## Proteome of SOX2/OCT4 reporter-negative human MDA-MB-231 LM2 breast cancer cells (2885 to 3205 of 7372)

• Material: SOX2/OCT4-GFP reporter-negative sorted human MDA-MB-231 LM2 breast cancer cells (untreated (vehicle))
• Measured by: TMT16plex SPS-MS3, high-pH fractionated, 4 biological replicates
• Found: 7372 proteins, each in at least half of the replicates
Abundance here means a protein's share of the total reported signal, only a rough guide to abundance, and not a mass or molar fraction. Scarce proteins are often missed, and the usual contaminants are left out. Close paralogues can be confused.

| Gene name | Abundance (ppm) |
| --- | --- |
| FIBP | 100 |
| EVPL | 100 |
| SOAT1 | 100 |
| INPP4B | 100 |
| POLE2 | 100 |
| IMPDH1 | 100 |
| PTER | 100 |
| NFXL1 | 99 |
| CCDC86 | 99 |
| PIK3CA | 99 |
| COMMD8 | 99 |
| RAB9A | 99 |
| RHOG | 99 |
| SAAL1 | 99 |
| CTGF | 99 |
| WRAP53 | 99 |
| ARL3 | 99 |
| USP16 | 99 |
| TRIM27 | 99 |
| GTPBP2 | 99 |
| CUTA | 99 |
| JPT2 | 99 |
| MCRS1 | 99 |
| RMND5A | 99 |
| PIGT | 99 |
| WWP2 | 99 |
| PIP4P1 | 99 |
| VPS18 | 98 |
| PRR12 | 98 |
| NXN | 98 |
| YJU2 | 98 |
| BTF3L4 | 98 |
| MAP1S | 98 |
| PIK3CD | 98 |
| PPP6R1 | 98 |
| ELP3 | 98 |
| COL7A1 | 98 |
| LGALS3 | 98 |
| SIN3B | 98 |
| PRTFDC1 | 98 |
| ORC4 | 98 |
| SUCLA2 | 98 |
| CDYL | 98 |
| XRN1 | 98 |
| LIG4 | 98 |
| CBL | 98 |
| FKBP10 | 97 |
| VPS36 | 97 |
| SUMF2 | 97 |
| CENPC | 97 |
| ABCB6 | 97 |
| CHID1 | 97 |
| PNPT1 | 97 |
| SCAF1 | 97 |
| SOS1 | 97 |
| SPAST | 97 |
| RPS15A | 97 |
| A0A384P5U2 | 97 |
| CZIB | 97 |
| PCMT1 | 97 |
| ACYP1 | 97 |
| TCP11L1 | 97 |
| STX18 | 97 |
| NDRG1 | 97 |
| CMIP | 97 |
| PSMB5 | 97 |
| WDR74 | 97 |
| PSMB6 | 97 |
| ARAF | 97 |
| FNDC3A | 97 |
| TMEM87A | 97 |
| PAFAH1B3 | 96 |
| ATG9A | 96 |
| MGLL | 96 |
| CDC45 | 96 |
| WDFY1 | 96 |
| GATAD2B | 96 |
| AKR7A2 | 96 |
| HINT1 | 96 |
| HSP90AB4P | 96 |
| HEATR5B | 96 |
| RNGTT | 96 |
| PYCARD | 96 |
| MOB4 | 96 |
| DDX52 | 96 |
| COMMD3-BMI1 | 96 |
| CD59 | 96 |
| Q6ZP32 | 96 |
| PPM1F | 95 |
| ATP1B3 | 95 |
| SH3BGRL | 95 |
| MICALL1 | 95 |
| MAP2K4 | 95 |
| MAGI1 | 95 |
| HNRNPH2 | 95 |
| BUB1 | 95 |
| SOWAHC | 95 |
| AGK | 95 |
| OTULIN | 95 |
| RPL34 | 95 |
| AATF | 95 |
| MGST1 | 95 |
| UBAC1 | 95 |
| EMC8 | 95 |
| YY1 | 95 |
| ATF1 | 95 |
| CNNM3 | 95 |
| RPS14 | 95 |
| SBF1 | 95 |
| CSRP2 | 95 |
| ZNF598 | 95 |
| ZBTB8OS | 95 |
| TEX10 | 95 |
| BLOC1S5 | 95 |
| CNPY4 | 95 |
| TMX2 | 94 |
| SUPV3L1 | 94 |
| TPD52 | 94 |
| ARFGAP3 | 94 |
| PIH1D1 | 94 |
| WDR18 | 94 |
| CENPB | 94 |
| LZIC | 94 |
| PCF11 | 94 |
| PHACTR4 | 94 |
| FRMD6 | 94 |
| PELO | 94 |
| CBX5 | 94 |
| SETD1A | 94 |
| VPS51 | 94 |
| SRA1 | 94 |
| TXNL4A | 94 |
| STOML2 | 94 |
| STXBP1 | 94 |
| PMVK | 94 |
| RIC8B | 94 |
| GINS2 | 94 |
| PTMS | 94 |
| TP53RK | 94 |
| CCDC22 | 94 |
| DDX55 | 94 |
| HACD2 | 93 |
| STX7 | 93 |
| TRAFD1 | 93 |
| KIFC3 | 93 |
| CBX8 | 93 |
| PCYT2 | 93 |
| MB21D2 | 93 |
| TMED5 | 93 |
| CRBN | 93 |
| MAPKAPK2 | 93 |
| USP25 | 93 |
| SIL1 | 93 |
| CIZ1 | 93 |
| INTS6 | 93 |
| PPP1R21 | 93 |
| KLHL4 | 93 |
| SNAP29 | 93 |
| ATP6V1D | 93 |
| ARHGDIA | 93 |
| GNPDA2 | 93 |
| ACOT1 | 93 |
| VPS33A | 93 |
| HIBCH | 93 |
| EIF4E | 93 |
| RAB1B | 93 |
| RTN1 | 93 |
| DUSP4 | 93 |
| LUC7L | 93 |
| MOCOS | 93 |
| HEBP1 | 92 |
| STEAP3 | 92 |
| BRPF3 | 92 |
| HEATR7A | 92 |
| MAN1A2 | 92 |
| RAD17 | 92 |
| RAB23 | 92 |
| NRAS | 92 |
| XPO6 | 92 |
| TUBB4A | 92 |
| RAB13 | 92 |
| CDK9 | 92 |
| MGAT1 | 92 |
| AMOTL2 | 92 |
| CCDC25 | 92 |
| FRAS1 | 92 |
| ADPRS | 92 |
| POLD2 | 92 |
| ELP4 | 92 |
| POLR2L | 92 |
| BCAP29 | 92 |
| RBM8A | 92 |
| RIOK3 | 92 |
| MRPL4 | 91 |
| SH2D4A | 91 |
| KIAA1671 | 91 |
| MCCC2 | 91 |
| APOE | 91 |
| BSDC1 | 91 |
| NDUFA9 | 91 |
| DTWD1 | 91 |
| KPNA1 | 91 |
| ZHX2 | 91 |
| KMT2B | 91 |
| KCTD9 | 91 |
| EIF4A2 | 91 |
| MTRR | 91 |
| HSPA14 | 91 |
| NMNAT1 | 91 |
| ANXA4 | 91 |
| ECH1 | 91 |
| ZEB1 | 91 |
| POLA2 | 91 |
| EMG1 | 91 |
| DAGLB | 91 |
| CTNNAL1 | 91 |
| ENPP1 | 91 |
| STRBP | 91 |
| SLC16A6 | 91 |
| SRBD1 | 91 |
| GTF3C5 | 90 |
| PWP1 | 90 |
| TFAM | 90 |
| REEP3 | 90 |
| HEXB | 90 |
| EXOC3 | 90 |
| TK1 | 90 |
| CAVIN3 | 90 |
| WWTR1 | 90 |
| FKBP2 | 90 |
| CPT1A | 90 |
| SGPL1 | 90 |
| CCDC134 | 90 |
| RAB6A | 90 |
| PPP1R2 | 90 |
| ZSWIM8 | 90 |
| PEDS1-UBE2V1 | 90 |
| CRLF3 | 90 |
| GTPBP1 | 90 |
| UCK2 | 90 |
| ATG4B | 90 |
| RPUSD2 | 90 |
| H1-10 | 90 |
| GALE | 90 |
| EDEM3 | 90 |
| PPP2R5E | 90 |
| NCBP2 | 90 |
| VPS16 | 89 |
| CLNS1A | 89 |
| GLYR1 | 89 |
| ABHD16A | 89 |
| ZFP91 | 89 |
| STT3B | 89 |
| CEBPB | 89 |
| NSD3 | 89 |
| RAB27B | 89 |
| RIOK1 | 89 |
| CS | 89 |
| NOL10 | 89 |
| UFSP2 | 89 |
| MIB1 | 89 |
| HMCES | 89 |
| TOLLIP | 89 |
| HDAC2 | 89 |
| LSM6 | 89 |
| DAZAP1 | 89 |
| TACC2 | 89 |
| PPIG | 89 |
| TMEM131 | 89 |
| FAM171A1 | 89 |
| TOR4A | 89 |
| ERLEC1 | 89 |
| PI4K2A | 89 |
| OTUB2 | 89 |
| MTCL1 | 89 |
| KIF3A | 89 |
| ECHS1 | 88 |
| MAK16 | 88 |
| ITM2C | 88 |
| ABHD12 | 88 |
| NSMAF | 88 |
| PDCD5 | 88 |
| PLEKHA2 | 88 |
| MRPL39 | 88 |
| NUDT16 | 88 |
| METTL14 | 88 |
| EML3 | 88 |
| GPR107 | 88 |
| DYNLRB1 | 88 |
| AAAS | 88 |
| ZBTB1 | 88 |
| MED4 | 88 |
| PPP1CB | 88 |
| ZNF281 | 88 |
| COL13A1 | 88 |
| ECI2 | 88 |
| SNX11 | 88 |
| FLYWCH2 | 88 |
| BZW2 | 88 |
| JUN | 88 |
| HACL1 | 88 |
| UCKL1 | 88 |
| Q86U75 | 88 |
| GNL1 | 88 |
| PTCD3 | 87 |
| KDM2A | 87 |
| POLR2E | 87 |
| LMBRD2 | 87 |
| PUS1 | 87 |
| PAXIP1 | 87 |
| LYN | 87 |
| GFUS | 87 |
| TNFAIP2 | 87 |
| M6PR | 87 |
| CDC34 | 87 |
| MINK1 | 87 |
| ACBD6 | 87 |
| IDH3G | 87 |
| BABAM1 | 87 |
| FHL2 | 87 |
| INTS10 | 87 |